## LOC424430 PKS_ER domain-containing protein, Gallus gallus

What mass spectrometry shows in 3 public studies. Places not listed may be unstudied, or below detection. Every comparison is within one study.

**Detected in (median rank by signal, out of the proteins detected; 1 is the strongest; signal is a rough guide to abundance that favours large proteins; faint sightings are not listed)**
midbrain | #2100 of 5800 (1 study)
liver | #2600 of 5300 (1 study)

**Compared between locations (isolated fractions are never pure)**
Gallus gallus embryo cells | migrasomes (trypsin) vs cell body | 1.6-fold higher (n=2)